**Mitochondrial inner membrane protease subunit 2 (Immp2l) in Mus musculus [Q8BPT6]**

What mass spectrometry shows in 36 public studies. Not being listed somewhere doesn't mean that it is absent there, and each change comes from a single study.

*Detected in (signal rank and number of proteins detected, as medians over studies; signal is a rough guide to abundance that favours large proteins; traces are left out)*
sperm — #1800 of 4200 (3 studies, 860 to 2800)
cardiomyocytes — #2400 of 5500 (1 study)
adipose tissue — #2800 of 6500 (1 study)
brown adipose tissue — #2900 of 6000 (4 studies, 2000 to 3500)
subcutaneous white adipose tissue — #3100 of 6100 (1 study)
gonadal adipose tissue — #3300 of 6400 (1 study)
testis — #3900 of 8400 (1 study)
heart — #3800 of 6000 (1 study)
liver — #4100 of 7200 (14 studies, middle half 3500 to 4500)
round spermatids — #4100 of 7000 (1 study)
subcutaneous adipose tissue — #4600 of 8700 (1 study)
visceral adipose tissue — #5300 of 8700 (1 study)
kidney — #7000 of 11000 (1 study)

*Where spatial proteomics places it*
mitochondrion — liver

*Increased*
primary B cells from mouse lymph nodes; activated vs naive: quantified only in Activated control (n=3)
CD19+ B cells sorted from lymph nodes of adult C57BL/6 mice; LPS and IL-4 (24 h) vs naive: quantified only in LPS + IL-4 (n=3)
ultrapure mitochondria isolated from hearts of 17-week-old mice; Ssbp1 knockout vs control: 1.6× (n=5)
Percoll-purified mitochondria from hearts of mice; Polrmt knockout vs control: quantified only in Polrmt KO (n=9)
ultrapure mitochondria isolated from liver of adult male C57BL/6N mice on a chow diet; IMT vs vehicle, both on a chow diet: 2.4× (n=3)
cytoplasmic fraction of livers from 3-month-old C57BL/6 mice; p62 T352A knock-in vs p62 wild type, both with hepatocyte Atg7 knockout: 3.5×
oocytes isolated from mouse ovaries; postnatal day 10 vs day 5: 1.7× (n=6)
quadriceps muscle of young mice; voluntary wheel running vs sedentary, female mice at ZT16: 2.1× (n=3)
sorted male germ cells from mouse testis; zygotene vs leptotene spermatocytes: 1.9× (n=3)
subcutaneous white adipose tissue of male C57BL/6J mice; cold (5 °C) vs thermoneutral (30 °C), 3 weeks: 2.3× (n=5)

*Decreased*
EpCAM+ colonic epithelial cells sorted from distal colon of C57BL/6 mice; wild-type C. rodentium-attached cells (6 dpi) vs uninfected: 1.5× (n=3)
EpCAM+ colonic epithelial cells sorted from distal colon of C57BL/6 mice; CRM12 C. rodentium-attached cells (6 dpi) vs uninfected: 1.3× (n=3)
liver of mice fed a choline-deficient, L-amino acid-defined, high-fat diet; CGI-58 ASO vs control ASO, both on CDAHFD: 1.8× (n=6)
cytoplasmic fraction of livers from 3-month-old C57BL/6 mice; hepatocyte-specific Atg7 knockout vs control: 2.7×
right ventricle of mice; Pkp2 conditional knockout vs control: 1.3× (n=5)